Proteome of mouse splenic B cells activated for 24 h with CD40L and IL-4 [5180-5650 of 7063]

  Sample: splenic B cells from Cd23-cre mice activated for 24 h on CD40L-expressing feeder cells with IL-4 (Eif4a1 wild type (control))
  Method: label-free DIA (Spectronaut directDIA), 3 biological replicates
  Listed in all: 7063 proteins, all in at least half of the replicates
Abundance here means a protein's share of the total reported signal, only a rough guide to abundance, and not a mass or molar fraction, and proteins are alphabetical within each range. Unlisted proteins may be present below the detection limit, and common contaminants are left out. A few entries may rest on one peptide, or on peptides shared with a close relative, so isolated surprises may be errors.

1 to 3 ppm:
Symbol	Name
Adat2	tRNA-specific adenosine deaminase 2
Agap3	Arf-GAP with GTPase, ANK repeat and PH domain-containing protein 3
Agpat5	1-acyl-sn-glycerol-3-phosphate acyltransferase epsilon
Akap10	A-kinase anchor protein 10, mitochondrial
Alg1	Chitobiosyldiphosphodolichol beta-mannosyltransferase
Alkbh8	tRNA (carboxymethyluridine(34)-5-O)-methyltransferase ALKBH8
Amd2/Amd1	S-adenosylmethionine decarboxylase proenzyme 2
Ankmy2	Ankyrin repeat and MYND domain-containing protein 2
Ankrd10	Ankyrin repeat domain-containing protein 10
Ankrd46	Ankyrin repeat domain-containing protein 46
Anks1a	Ankyrin repeat and SAM domain-containing protein 1A
Ano6	Anoctamin-6
Ap1s2	AP-1 complex subunit sigma-2
Ap4m1	AP-4 complex subunit mu-1
Aplf	Aprataxin and PNK-like factor
Apoa1	Apolipoprotein A-I
Apob	Apolipoprotein B-100
Appbp2	Amyloid protein-binding protein 2
Arhgap11a	Rho GTPase-activating protein 11A
Arhgap24	Rho GTPase-activating protein 24
Arhgap5	Rho GTPase-activating protein 5
Arid5a	AT-rich interactive domain-containing protein 5A
Ark2n	Protein ARK2N
Arl5c	ADP-ribosylation factor-like protein 5C
Atf1	Cyclic AMP-dependent transcription factor ATF-1
Atf7	Cyclic AMP-dependent transcription factor ATF-7
Atp2c1	Calcium-transporting ATPase type 2C member 1
Atpaf1	ATP synthase mitochondrial F1 complex assembly factor 1
Aurkaip1	Small ribosomal subunit protein mS38
Bag4	BAG family molecular chaperone regulator 4
Bap1	Ubiquitin carboxyl-terminal hydrolase BAP1
Bckdk	Branched-chain alpha-ketoacid dehydrogenase kinase
Bcl2	Apoptosis regulator Bcl-2
Bcl2l11	Bcl-2-like protein 11
Bcl3	B-cell lymphoma 3 protein homolog
Bcor	BCL-6 corepressor
Bet1	BET1 homolog
Birc5	Baculoviral IAP repeat-containing protein 5
Bmi1	Polycomb complex protein BMI-1
Bola3	BolA-like protein 3
Brap	BRCA1-associated protein
Brca1	Breast cancer type 1 susceptibility protein homolog
Brip1	Fanconi anemia group J protein homolog
C1galt1	Glycoprotein-N-acetylgalactosamine 3-beta-galactosyltransferase 1
C1galt1c1	C1GALT1-specific chaperone 1
C2cd5	C2 domain-containing protein 5
Cabin1	Calcineurin-binding protein 1
Cacul1	CDK2-associated and cullin domain-containing protein 1
Cant1	Soluble calcium-activated nucleotidase 1
Casp4	Caspase-4
Casp7	Caspase-7
Cbx8	Chromobox protein homolog 8
Ccdc138	Coiled-coil domain-containing protein 138
Cdca2	Cell division cycle-associated protein 2
Cdk2ap1	Cyclin-dependent kinase 2-associated protein 1
Cdkn1b	Cyclin-dependent kinase inhibitor 1B
Cdyl2	Chromodomain Y-like protein 2
Celf6/Celf3	CUGBP Elav-like family member 6
Cenph	Centromere protein H
Cenpv	Centromere protein V
Cep63	Centrosomal protein of 63 kDa
Chek2	Serine/threonine-protein kinase Chk2
Chid1	Chitinase domain-containing protein 1
Chst3	Carbohydrate sulfotransferase 3
Churc1	Protein Churchill
Ciao2b	Cytosolic iron-sulfur assembly component 2B
Cks2	Cyclin-dependent kinases regulatory subunit 2
Clcn3	H(+)/Cl(-) exchange transporter 3
Clip2	CAP-Gly domain-containing linker protein 2
Clspn	Claspin
Cmc2	COX assembly mitochondrial protein 2 homolog
Cnih4	Protein cornichon homolog 4
Commd6	COMM domain-containing protein 6
Coq3	Ubiquinone biosynthesis O-methyltransferase, mitochondrial
Cox10	Protoheme IX farnesyltransferase, mitochondrial
Csnk1g1	Casein kinase I isoform gamma-1
Ctdsp1	Carboxy-terminal domain RNA polymerase II polypeptide A small phosphatase 1
Ctnna1	Catenin alpha-1
Ctu1	Cytoplasmic tRNA 2-thiolation protein 1
Cuta	Protein CutA
Cytip	Cytohesin-interacting protein
D17h6s53e	Uncharacterized protein C6orf47 homolog
Daglb	Diacylglycerol lipase-beta
Dcp1b	mRNA-decapping enzyme 1B
Dctd	Deoxycytidylate deaminase
Dctn6	Dynactin subunit 6
Ddah2	Putative hydrolase DDAH2
Ddx59	Probable ATP-dependent RNA helicase DDX59
Dennd2d	DENN domain-containing protein 2D
Dhdds	Dehydrodolichyl diphosphate synthase complex subunit Dhdds
Dhrs11	Dehydrogenase/reductase SDR family member 11
Dhx34	Probable ATP-dependent RNA helicase DHX34
Dipk1a	Divergent protein kinase domain 1A
Dnph1	5-hydroxymethyl-dUMP N-hydrolase
Dot1l	Histone-lysine N-methyltransferase, H3 lysine-79 specific
Dpy19l1	Protein C-mannosyl-transferase DPY19L1
Dpy30	Protein dpy-30 homolog
Dtl	Denticleless protein homolog
Dtnbp1	Dysbindin
Dus1l	tRNA-dihydrouridine(16/17) synthase [NAD(P)(+)]-like
Dusp3	Dual specificity protein phosphatase 3
Eef1akmt1	EEF1A lysine methyltransferase 1
Eef2kmt	Protein-lysine N-methyltransferase EEF2KMT
Ehhadh	Peroxisomal bifunctional enzyme
Eif2ak3	Eukaryotic translation initiation factor 2-alpha kinase 3
Elf4	ETS-related transcription factor Elf-4
Emsy	BRCA2-interacting transcriptional repressor EMSY
Entpd6	Ectonucleoside triphosphate diphosphohydrolase 6
Epc2	Enhancer of polycomb homolog 2
Ercc1	DNA excision repair protein ERCC-1
Ercc6	DNA excision repair protein ERCC-6
Eri3	ERI1 exoribonuclease 3
Erich1	Glutamate-rich 1
Erlec1	Endoplasmic reticulum lectin 1
Esco1	N-acetyltransferase ESCO1
Esco2	N-acetyltransferase ESCO2
Espl1	Separin
Evi2b	Protein EVI2B
Exoc6b	Exocyst complex component 6B
Fahd2a	Oxaloacetate tautomerase Fahd2a, mitochondrial
Fam177a1	Protein FAM177A1
Fam193a	Protein FAM193A
Fam241a	Uncharacterized protein FAM241A
Fancg	Fanconi anemia group G protein homolog
Fancl	E3 ubiquitin-protein ligase FANCL
Fars2	Phenylalanine--tRNA ligase, mitochondrial
Fastkd5	FAST kinase domain-containing protein 5, mitochondrial
Fbxl8	F-box/LRR-repeat protein 8
Fbxo42	F-box only protein 42
Fcrl1	Fc receptor-like protein 1
Ferry3	FERRY endosomal RAB5 effector complex subunit 3
Fhit	Bis(5'-adenosyl)-triphosphatase
Flot1	Flotillin-1
Fmc1	Protein FMC1 homolog
Foxj3	Forkhead box protein J3
Foxo1	Forkhead box protein O1
Frmd8	FERM domain-containing protein 8
Fundc1	FUN14 domain-containing protein 1
Fut8	Alpha-(1,6)-fucosyltransferase
Galnt12	Polypeptide N-acetylgalactosaminyltransferase 12
Gba1	Lysosomal acid glucosylceramidase
Gba2	Non-lysosomal glucosylceramidase
Gbp7	Guanylate-binding protein 7
Ggact	Gamma-glutamylaminecyclotransferase
Gkap1	G kinase-anchoring protein 1
Glmp	Glycosylated lysosomal membrane protein
Gmnn	Geminin
Gpam	Glycerol-3-phosphate acyltransferase 1, mitochondrial
Gpat4	Glycerol-3-phosphate acyltransferase 4
Gpr89	Golgi pH regulator
Gpsm1	G-protein-signaling modulator 1
Gstk1	Glutathione S-transferase kappa 1
Gtpbp10	GTP-binding protein 10
Gtpbp8	GTP-binding protein 8
Gxylt1	Glucoside xylosyltransferase 1
Gypc	Glycophorin-C
H1-6	Histone H1t
H2-Q8	H-2 class I histocompatibility antigen, Q8 alpha chain
Haus8	HAUS augmin-like complex subunit 8
Hdac8	Histone deacetylase 8
Hexa	Beta-hexosaminidase subunit alpha
Hgsnat	Heparan-alpha-glucosaminide N-acetyltransferase
Hps3	BLOC-2 complex member HPS3
Ice1	Little elongation complex subunit 1
Icoslg	ICOS ligand
Ifit3	Interferon-induced protein with tetratricopeptide repeats 3
Ighg1	Ig gamma-1 chain C region, membrane-bound form
Ighmbp2	DNA-binding protein SMUBP-2
Igkv5-48	Immunoglobulin kappa variable 5-48
Igkv9-120	Immunoglobulin kappa chain variable 9-120
Ikbke	Inhibitor of nuclear factor kappa-B kinase subunit epsilon
Il4r	Interleukin-4 receptor subunit alpha
Immp2l	Mitochondrial inner membrane protease subunit 2
Impact	Protein IMPACT
Ino80e	INO80 complex subunit E
Inpp5k	Inositol polyphosphate 5-phosphatase K
Ints15	Integrator complex subunit 15
Irak1	Interleukin-1 receptor-associated kinase 1
Itgav	Integrin alpha-V
Jakmip1	Janus kinase and microtubule-interacting protein 1
Kansl2	KAT8 regulatory NSL complex subunit 2
Katnb1	Katanin p80 WD40 repeat-containing subunit B1
Kbtbd4	Kelch repeat and BTB domain-containing protein 4
Kct2	Keratinocyte-associated transmembrane protein 2
Kctd10	BTB/POZ domain-containing adapter for CUL3-mediated RhoA degradation protein 3
Kctd14	Potassium channel tetramerisation domain-containing 14
Kdm3a	Lysine-specific demethylase 3A
Kdsr	3-ketodihydrosphingosine reductase
Kiaa0319l	Dyslexia-associated protein KIAA0319-like protein
Kif23	Kinesin-like protein KIF23
Kif3b	Kinesin-like protein KIF3B
Klhl14	Kelch-like protein 14
Klhl6	Kelch-like protein 6
Klhl9	Kelch-like protein 9
Kmt5c	Histone-lysine N-methyltransferase KMT5C
Kptn	KICSTOR complex protein kaptin
Kyat1	Kynurenine--oxoglutarate transaminase 1
L3mbtl2	Lethal(3)malignant brain tumor-like protein 2
Lin9	Protein lin-9 homolog
Lipa	Lysosomal acid lipase/cholesteryl ester hydrolase
Lipt2	Octanoyl-[acyl-carrier-protein]:protein N-octanoyltransferase LIPT2, mitochondrial
Llgl1	Lethal(2) giant larvae protein homolog 1
Lman2l	VIP36-like protein
Lmbrd1	Lysosomal cobalamin transport escort protein LMBD1
Lpgat1	Acyl-CoA:lysophosphatidylglycerol acyltransferase 1
Lsm7	U6 snRNA-associated Sm-like protein LSm7
Lzts1	Leucine zipper putative tumor suppressor 1
Macrod1	ADP-ribose glycohydrolase MACROD1
Mad2l1bp	MAD2L1-binding protein
Map2k5	Dual specificity mitogen-activated protein kinase kinase 5
Map3k1	Mitogen-activated protein kinase kinase kinase 1
Map3k2	Mitogen-activated protein kinase kinase kinase 2
Map3k4	Mitogen-activated protein kinase kinase kinase 4
Mcur1	Mitochondrial calcium uniporter regulator 1
Med10	Mediator of RNA polymerase II transcription subunit 10
Med31	Mediator of RNA polymerase II transcription subunit 31
Mettl14	N(6)-adenosine-methyltransferase non-catalytic subunit METTL14
Mettl6	tRNA N(3)-cytidine methyltransferase METTL6
Mief1	Mitochondrial dynamics protein MID51
Mindy2	Ubiquitin carboxyl-terminal hydrolase MINDY-2
Mindy3	Ubiquitin carboxyl-terminal hydrolase MINDY-3
Mkrn2	E3 ubiquitin-protein ligase makorin-2
Mmab	Corrinoid adenosyltransferase MMAB
Mmgt1	ER membrane protein complex subunit 5
Mroh1	Maestro heat-like repeat-containing protein family member 1
Mrpl30	Large ribosomal subunit protein uL30m
Mrpl32	Large ribosomal subunit protein bL32m
Mrpl35	Large ribosomal subunit protein bL35m
Mrpl51	Large ribosomal subunit protein mL51
Mrpl54	Large ribosomal subunit protein mL54
Mrps18a	Large ribosomal subunit protein mL66
Msantd2	Myb/SANT-like DNA-binding domain-containing protein 2
Msl2	E3 ubiquitin-protein ligase MSL2
mt-Nd2	NADH-ubiquinone oxidoreductase chain 2
Mterf2	Transcription termination factor 2, mitochondrial
Mthfsd	Methenyltetrahydrofolate synthase domain-containing protein
Mtif3	Translation initiation factor IF-3, mitochondrial
Mtm1	Myotubularin
Mtmr6	Phosphatidylinositol-3,5-bisphosphate 3-phosphatase MTMR6
Mto1	5-taurinomethyluridine-[tRNA] synthase subunit MTO1, mitochondrial
Mtres1	Mitochondrial transcription rescue factor 1
Mul1	Mitochondrial ubiquitin ligase activator of NFKB 1
Mutyh	Adenine DNA glycosylase
N4bp1	NEDD4-binding protein 1
N4bp2l2	NEDD4-binding protein 2-like 2
Nab1	NGFI-A-binding protein 1
Nars2	Asparaginyl-tRNA synthetase
Nbeal2	Neurobeachin-like protein 2
Nckipsd	NCK-interacting protein with SH3 domain
Ndufaf5	Arginine-hydroxylase NDUFAF5, mitochondrial
Ndufaf6	NADH dehydrogenase (ubiquinone) complex I, assembly factor 6
Ndufb1	NADH dehydrogenase [ubiquinone] 1 beta subcomplex subunit 1
Nenf	Neudesin
Nfic	Nuclear factor 1 C-type
Ngrn	Neugrin
Nkapd1	NKAP domain-containing 1
Nkiras2	NF-kappa-B inhibitor-interacting Ras-like protein 2
Nlrc4	NLR family CARD domain-containing protein 4
Nme7	Nucleoside diphosphate kinase homolog 7
Npc1	NPC intracellular cholesterol transporter 1
Nprl2	GATOR1 complex protein NPRL2
Nqo2	Ribosyldihydronicotinamide dehydrogenase [quinone]
Nrp2	Neuropilin-2
Nsun6	tRNA (cytosine(72)-C(5))-methyltransferase NSUN6
Nuf2	Kinetochore protein Nuf2
Oas3	2'-5'-oligoadenylate synthase 3
Oasl1	2'-5'-oligoadenylate synthase-like protein 1
Ofd1	Centriole and centriolar satellite protein OFD1
Oxr1	Oxidation resistance protein 1
P01630	Ig kappa chain V-II region 7S34.1
P01649	Ig kappa chain V-V regions
P01660	Ig kappa chain V-III region PC 3741/TEPC 111
P2rx4	P2X purinoceptor 4
Paat	ATPase PAAT
Pagr1a	PAXIP1-associated glutamate-rich protein 1A
Paip2	Polyadenylate-binding protein-interacting protein 2
Pank3	Pantothenate kinase 3
Pea15	Astrocytic phosphoprotein PEA-15
Pecam1	Platelet endothelial cell adhesion molecule
Pfn2	Profilin-2
Pgpep1	Pyroglutamyl-peptidase 1
Phf1	PHD finger protein 1
Piezo1	Piezo-type mechanosensitive ion channel component 1
Pigw	Glucosaminyl-phosphatidylinositol-acyltransferase PIGW
Pip4p2	Type 2 phosphatidylinositol 4,5-bisphosphate 4-phosphatase
Pkp1	Plakophilin-1
Plcb2	1-phosphatidylinositol 4,5-bisphosphate phosphodiesterase beta-2
Plcg1	1-phosphatidylinositol 4,5-bisphosphate phosphodiesterase gamma-1
Pld3	5'-3' exonuclease PLD3
Plekha1	Pleckstrin homology domain-containing family A member 1
Plod3	Multifunctional procollagen lysine hydroxylase and glycosyltransferase LH3
Plxnd1	Plexin-D1
Pnpla6	Patatin-like phospholipase domain-containing protein 6
Pofut2	GDP-fucose protein O-fucosyltransferase 2
Polm	DNA-directed DNA/RNA polymerase mu
Polr3g	DNA-directed RNA polymerase III subunit RPC7
Pon3	Serum paraoxonase/lactonase 3
Pop5	Ribonuclease P/MRP protein subunit POP5
Ppfibp1	Liprin-beta-1
Ppm1d	Protein phosphatase 1D
Ppp1r13b	Apoptosis-stimulating of p53 protein 1
Ppp3cc	Serine/threonine-protein phosphatase 2B catalytic subunit gamma isoform
Ppt1	Palmitoyl-protein thioesterase 1
Prdm10	PR domain zinc finger protein 10
Prdm15	PR domain zinc finger protein 15
Prkar2a	cAMP-dependent protein kinase type II-alpha regulatory subunit
Prkci	Protein kinase C iota type
Prkd3	Serine/threonine-protein kinase D3
Psmc3ip	Homologous-pairing protein 2 homolog
Ptdss2	Phosphatidylserine synthase 2
Pygl	Glycogen phosphorylase, liver form
Pyroxd1	Pyridine nucleotide-disulfide oxidoreductase domain-containing protein 1
Q8BGC1	UPF0489 protein C5orf22 homolog
R3hcc1	R3H and coiled-coil domain-containing protein 1
Rab11a	Ras-related protein Rab-11A
Rab31	Ras-related protein Rab-31
Rab6b	Ras-related protein Rab-6B
Rad54l2	Helicase ARIP4
Rasal1	RasGAP-activating-like protein 1
Rasgrp3	RAS, guanyl-releasing protein 3
Rb1cc1	RB1-inducible coiled-coil protein 1
Rbks	Ribokinase
Rc3h1	Roquin-1
Rce1	CAAX prenyl protease 2
Rcn1	Reticulocalbin-1
Reep3	Receptor expression-enhancing protein 3
Reep4	Receptor expression-enhancing protein 4
Renbp	N-acylglucosamine 2-epimerase
Rfx7	DNA-binding protein RFX7
Rfxap	Regulatory factor X-associated protein
Rint1	RAD50-interacting protein 1
Ripk2	Receptor-interacting serine/threonine-protein kinase 2
Rmnd5a	E3 ubiquitin-protein ligase RMND5A
Rnf121	E3 ubiquitin ligase Rnf121
Rnf123	E3 ubiquitin-protein ligase RNF123
Rnf185	E3 ubiquitin-protein ligase RNF185
Rnpc3	RNA-binding region-containing protein 3
Ryr3	Ryanodine receptor 3
S100a10	Protein S100-A10
Sac3d1	SAC3 domain-containing protein 1
Sap30l	Histone deacetylase complex subunit SAP30L
Sbno2	Protein strawberry notch homolog 2
Scamp4	Secretory carrier-associated membrane protein 4
Scarb1	Scavenger receptor class B member 1
Scd1	Acyl-CoA desaturase 1
Sdf2	Stromal cell-derived factor 2
Sdhaf1	Succinate dehydrogenase assembly factor 1, mitochondrial
Sdhaf4	Succinate dehydrogenase assembly factor 4, mitochondrial
Selenbp1	Methanethiol oxidase
Sergef	Secretion-regulating guanine nucleotide exchange factor
Serhl	Serine hydrolase-like protein
Serpinb6	Serpin B6
Sesn2	Sestrin-2
Sh2b1	SH2B adapter protein 1
Sh3bp2	SH3 domain-binding protein 2
Shkbp1	SH3KBP1-binding protein 1
Shprh	E3 ubiquitin-protein ligase SHPRH
Sidt2	SID1 transmembrane family member 2
Sirt6	NAD-dependent protein deacylase sirtuin-6
Slc12a9	Solute carrier family 12 member 9
Slc1a4	Neutral amino acid transporter A
Slc25a33	Solute carrier family 25 member 33
Slc28a2	Sodium/nucleoside cotransporter 2
Slc31a1	High affinity copper uptake protein 1
Slc33a1	Acetyl-coenzyme A transporter 1
Slc38a10	Solute carrier family 38 member 10
Slc66a3	Solute carrier family 66 member 3
Slfn9	Schlafen family member 9
Smad5	Mothers against decapentaplegic homolog 5
Smim12	Small integral membrane protein 12
Smim8	Small integral membrane protein 8
Smpd2	Sphingomyelin phosphodiesterase 2
Smyd2	N-lysine methyltransferase SMYD2
Snn	Stannin
Snrpb	Small nuclear ribonucleoprotein-associated protein B
Sowahc	Ankyrin repeat domain-containing protein SOWAHC
Sppl2a	Signal peptide peptidase-like 2A
Spryd7	SPRY domain-containing protein 7
Srd5a3	Polyprenal reductase
Srf	Serum response factor
Stim2	Stromal interaction molecule 2
Stxbp5	Syntaxin-binding protein 5
Styx	Serine/threonine/tyrosine-interacting protein
Suox	Sulfite oxidase, mitochondrial
Sys1	Protein SYS1 homolog
Tada3	Transcriptional adapter 3
Taf10	Transcription initiation factor TFIID subunit 10
Taf11	Transcription initiation factor TFIID subunit 11
Taf12	Transcription initiation factor TFIID subunit 12
Taf1a	TATA box-binding protein-associated factor RNA polymerase I subunit A
Taf1b	TATA box-binding protein-associated factor RNA polymerase I subunit B
Tagap	T-cell activation Rho GTPase-activating protein
Tasor2	Protein TASOR 2
Tbc1d20	TBC1 domain family member 20
Tbc1d8b	TBC1 domain family member 8B
Tcf12	Transcription factor 12
Tecpr1	Tectonin beta-propeller repeat-containing protein 1
Ticam2	TIR domain-containing adapter molecule 2
Ticrr	Treslin
Tk1	Thymidine kinase, cytosolic
Tkfc	Triokinase/FMN cyclase
Tm9sf1	Transmembrane 9 superfamily member 1
Tmbim6	Bax inhibitor 1
Tmem115	Transmembrane protein 115
Tmem126b	Complex I assembly factor TMEM126B, mitochondrial
Tmem131	Transmembrane protein 131
Tmem131l	Transmembrane protein 131-like
Tmem167b	Protein kish-B
Tmem230	Transmembrane protein 230
Tnfrsf13b	Tumor necrosis factor receptor superfamily member 13B
Tnfrsf13c	Tumor necrosis factor receptor superfamily member 13C
Tnrc6c	Trinucleotide repeat-containing gene 6C protein
Tpk1	Thiamine pyrophosphokinase 1
Tprn	Taperin
Traf3ip2	E3 ubiquitin ligase TRAF3IP2
Traf5	TNF receptor-associated factor 5
Trappc10	Trafficking protein particle complex subunit 10
Trappc2	Trafficking protein particle complex subunit 2
Trdmt1	tRNA (cytosine(38)-C(5))-methyltransferase
Trim11	E3 ubiquitin-protein ligase TRIM11
Trim44	Tripartite motif-containing protein 44
Triobp	TRIO and F-actin-binding protein
Trub2	Pseudouridylate synthase TRUB2, mitochondrial
Tsc1	Hamartin
Tspan31/Tspan13	Tetraspanin-31
Tspyl1	Testis-specific Y-encoded-like protein 1
Ttc9c	Tetratricopeptide repeat protein 9C
Tubb2b	Tubulin beta-2B chain
Twnk	Twinkle mtDNA helicase
Ubac1	Ubiquitin-associated domain-containing protein 1
Ubac2	Ubiquitin-associated domain-containing protein 2
Ube2b	Ubiquitin-conjugating enzyme E2 B
Ube2c	Ubiquitin-conjugating enzyme E2 C
Ube2j2	Ubiquitin-conjugating enzyme E2 J2
Ubn2	Ubinuclein-2
Ubxn2a	UBX domain-containing protein 2A
Ulk3	Serine/threonine-protein kinase ULK3
Unk	RING finger protein unkempt homolog
Uqcc2	Ubiquinol-cytochrome c reductase complex assembly factor 2
Uqcc5	Ubiquinol-cytochrome c reductase complex assembly factor 5
Urgcp	Up-regulator of cell proliferation
Usp11	Ubiquitin carboxyl-terminal hydrolase 11
Usp28	Ubiquitin carboxyl-terminal hydrolase 28
Vhl	von Hippel-Lindau disease tumor suppressor
Vma12	Vacuolar ATPase assembly protein VMA12
Vps37a	Vacuolar protein sorting-associated protein 37A
Wdfy2	WD repeat and FYVE domain-containing protein 2
Wdr45	WD repeat domain phosphoinositide-interacting protein 4
Wdr83	WD repeat domain-containing protein 83
Wrap53	Telomerase Cajal body protein 1
Yeats2	YEATS domain-containing protein 2
Yipf1	Protein YIPF1
Yipf6	Protein YIPF6
Zbtb1	Zinc finger and BTB domain-containing protein 1
Zc3h8	Zinc finger CCCH domain-containing protein 8
Zcchc4	rRNA N(6)-adenosine-methyltransferase ZCCHC4
Zdhhc5	Palmitoyltransferase ZDHHC5
Zeb1	Zinc finger E-box-binding homeobox 1
Zer1	Protein zer-1 homolog
Zfand1	AN1-type zinc finger protein 1
Zfand2b	AN1-type zinc finger protein 2B
Zfp809	Zinc finger protein 809
Zfx	Zinc finger X-chromosomal protein
Zhx1	Zinc fingers and homeoboxes protein 1
Zmym1	Zinc finger, MYM domain-containing 1
Zmynd11	Zinc finger MYND domain-containing protein 11
Znf106	Zinc finger protein 106
Znf296	Zinc finger protein 296
Znf346	Zinc finger protein 346
Znf574	Zinc finger protein 574
Znhit3	Zinc finger HIT domain-containing protein 3